Title: Elongation factor Tu (VIT_17s0000g09370) in Vitis vinifera

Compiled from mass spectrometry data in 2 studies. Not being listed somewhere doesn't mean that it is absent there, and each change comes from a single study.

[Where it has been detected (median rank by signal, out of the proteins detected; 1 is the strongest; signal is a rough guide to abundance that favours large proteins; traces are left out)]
- leaf (Vitis vinifera with Grapevine red blotch virus): no. 28 of 3000 (1 study)
- leaf: no. 28 of 2900 (1 study)
- young leaf: no. 27 of 2400 (1 study)
- young leaf (Vitis vinifera with Grapevine red blotch virus): no. 28 of 2400 (1 study)
- leaf petiole: no. 140 of 3900 (1 study)
- leaf petiole (Vitis vinifera with Grapevine red blotch virus): no. 150 of 4000 (1 study)
- berry mesocarp: no. 390 of 1400 (1 study)

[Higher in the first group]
- berry mesocarp of Niagara Rosada grapevine | post-veraison vs veraison | quantified only in Post-veraison (n=3)

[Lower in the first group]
- berry mesocarp of Niagara Rosada grapevine | veraison vs pre-veraison | quantified only in Pre-veraison (n=3)
- berry mesocarp of Niagara Rosada grapevine | post-veraison vs pre-veraison | 43x (n=3)